Chlorocebus sabaeus TALDO1 Transaldolase

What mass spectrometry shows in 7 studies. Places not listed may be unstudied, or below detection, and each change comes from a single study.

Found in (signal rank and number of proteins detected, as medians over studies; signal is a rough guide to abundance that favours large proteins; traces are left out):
- Vero E6 cells: no. 140 of 5100 (2 studies, 36 to 230)
- Vero E6 cells (Chlorocebus sabaeus with Severe acute respiratory syndrome coronavirus 2): no. 130 of 2900 (6 studies, 110 to 230)
- COS-7 cells: no. 610 of 7900 (1 study)